== Glutathione gamma-glutamylcysteinyltransferase (C4B63_57g113), Trypanosoma cruzi ==

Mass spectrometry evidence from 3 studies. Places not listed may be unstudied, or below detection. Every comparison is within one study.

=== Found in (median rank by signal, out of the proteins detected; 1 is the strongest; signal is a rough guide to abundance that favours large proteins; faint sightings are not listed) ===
cultured cells  #550 of 3200 (1 study)
cultured cells (Trypanosoma cruzi with Rattus norvegicus)  #960 of 3100 (1 study)
trypomastigotes  #1500 of 2300 (1 study)

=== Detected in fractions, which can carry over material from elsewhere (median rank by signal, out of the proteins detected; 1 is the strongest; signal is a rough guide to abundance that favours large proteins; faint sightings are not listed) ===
cultured cells, soluble fraction  #400 of 2000 (1 study)

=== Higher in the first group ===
Trypanosoma cruzi Sylvio X10 metacyclic trypomastigotes purified from culture vs Trypanosoma cruzi Sylvio X10 epimastigotes from axenic culture | metacyclic trypomastigotes vs epimastigotes | 1.6× (n=4)